## C4B63_83g85 (Phospholipase B-like) in Trypanosoma cruzi [A0A2V2UYK5]

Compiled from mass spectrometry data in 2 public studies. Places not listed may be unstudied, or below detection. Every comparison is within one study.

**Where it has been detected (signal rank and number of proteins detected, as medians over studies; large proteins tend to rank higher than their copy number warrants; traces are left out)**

  cultured cells (Trypanosoma cruzi with Rattus norvegicus) [#57 of 3100 (1 study)]
  cultured cells [#900 of 3200 (1 study)]
  trypomastigotes [#840 of 2300 (1 study)]

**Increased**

  metacyclic trypomastigotes vs epimastigotes [Trypanosoma cruzi Sylvio X10 metacyclic trypomastigotes purified from culture vs Trypanosoma cruzi Sylvio X10 epimastigotes from axenic culture]: 1.6× (n=4)
  amastigotes vs epimastigotes [Trypanosoma cruzi Sylvio X10 amastigotes purified from infected H9-C2 cardiomyocyte cultures vs Trypanosoma cruzi Sylvio X10 epimastigotes from axenic culture]: 7.1× (n=4)